== DECR1 (2,4-dienoyl-CoA reductase 1) in Macaca fascicularis ==

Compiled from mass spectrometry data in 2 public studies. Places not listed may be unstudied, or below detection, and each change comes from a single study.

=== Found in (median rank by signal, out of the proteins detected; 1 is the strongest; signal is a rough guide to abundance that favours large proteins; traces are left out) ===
• spinal cord — #500 of 5200 (1 study)
• cerebral cortex — #670 of 5300 (1 study)

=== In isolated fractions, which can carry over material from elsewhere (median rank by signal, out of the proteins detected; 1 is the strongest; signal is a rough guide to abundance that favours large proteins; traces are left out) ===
• cerebral cortex, synaptosomes — #320 of 7900 (1 study)